== Uncharacterized protein PA1579 (PA1579) in Pseudomonas aeruginosa [Q9I3D8] ==

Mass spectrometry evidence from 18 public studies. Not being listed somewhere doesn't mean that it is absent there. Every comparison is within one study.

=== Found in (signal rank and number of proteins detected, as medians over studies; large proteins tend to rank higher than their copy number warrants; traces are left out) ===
- cultured cells (Pseudomonas aeruginosa with Pseudomonas phage WCHPA-P1): #280 of 3400 (1 study)
- cultured cells: #370 of 2500 (12 studies, middle half 270 to 1100)
- cultured cells (Pseudomonas aeruginosa with Pseudomonas phage phiKZ): #870 of 3000 (2 studies, 560 to 1200)
- intracellular in epithelial cells (Pseudomonas aeruginosa with Homo sapiens): #1300 of 4200 (1 study)

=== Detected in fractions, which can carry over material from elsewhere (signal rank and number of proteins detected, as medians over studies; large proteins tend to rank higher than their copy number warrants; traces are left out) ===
- cultured cells, culture medium: #28 of 330 (2 studies, 12 to 45)
- cultured cells, membranes: #280 of 3600 (1 study)
- cultured cells, soluble fraction: #530 of 2200 (1 study)

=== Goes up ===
- hydrogen peroxide (2 h) vs untreated 2 h control, in Pseudomonas aeruginosa clinical isolate LESB58 grown in cation-adjusted Mueller-Hinton broth: 2.8× (n=4)

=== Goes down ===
- aztreonam (4 h) vs untreated 4 h control, in Pseudomonas aeruginosa clinical isolate LESB58 grown in cation-adjusted Mueller-Hinton broth: 3.3× (n=4)
- carbenicillin (4 h) vs untreated 4 h control, in Pseudomonas aeruginosa clinical isolate LESB58 grown in cation-adjusted Mueller-Hinton broth: 2.7× (n=4)
- piperacillin (4 h) vs untreated 4 h control, in Pseudomonas aeruginosa clinical isolate LESB58 grown in cation-adjusted Mueller-Hinton broth: 3.7× (n=4)
- carbenicillin (4 h) vs untreated 4 h control, in Pseudomonas aeruginosa clinical isolate LESlike1 grown in cation-adjusted Mueller-Hinton broth: 2.2× (n=4)
- oxaborole-resistant mutant 7 vs wild type, in Pseudomonas aeruginosa cultured in LB medium to early stationary phase: 1.5× (n=4)
- oxaborole-resistant mutant 10 vs wild type, in Pseudomonas aeruginosa cultured in LB medium to early stationary phase: 1.5× (n=4)